# MAPRE3 – Microtubule associated protein RP/EB family member 3 in Equus caballus [F6YL75]

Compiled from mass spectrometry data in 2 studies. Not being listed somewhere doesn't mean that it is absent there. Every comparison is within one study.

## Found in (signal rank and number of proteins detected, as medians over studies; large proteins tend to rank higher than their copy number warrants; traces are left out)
- superficial digital flexor tendon  #600 of 4600 (1 study)
- deep digital flexor tendon  #810 of 3900 (1 study)
- common digital extensor tendon  #1400 of 3800 (1 study)
- articular cartilage  #2100 of 3000 (1 study)

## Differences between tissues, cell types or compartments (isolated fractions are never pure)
- deep digital flexor tendon vs common digital extensor tendon, in Equus caballus: 1.9-fold higher (n=19)
- superficial digital flexor tendon vs common digital extensor tendon, in Equus caballus: 2.9-fold higher (n=19)